## GPX4 (Glutathione peroxidase), Gallus gallus

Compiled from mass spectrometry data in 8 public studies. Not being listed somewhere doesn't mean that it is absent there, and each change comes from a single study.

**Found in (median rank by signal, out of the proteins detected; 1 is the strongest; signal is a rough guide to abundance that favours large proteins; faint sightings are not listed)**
* liver [rank 160 of 5300 (1 study)]
* midbrain [rank 640 of 5800 (1 study)]
* brain [rank 1100 of 6300 (1 study)]
* breast muscle [rank 520 of 1300 (1 study)]
* embryonic fibroblasts [rank 1300 of 2300 (1 study)]
* chondrogenic micromass culture [rank 2600 of 5900 (1 study)]
* bursa of Fabricius (Gallus gallus with Reticuloendotheliosis virus) [rank 2600 of 5600 (1 study)]

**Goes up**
* day 15 vs day 1 of chondrogenic culture [chondrogenic micromass cultures from chicken embryonic limb bud chondroprogenitor cells]: 2.8× (n=3)

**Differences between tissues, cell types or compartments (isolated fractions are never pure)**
* migrasomes (collagen) vs cell body [Gallus gallus embryo cells]: 1.4× lower (n=3)
* migrasomes (trypsin) vs cell body [Gallus gallus embryo cells]: 1.4× lower (n=2)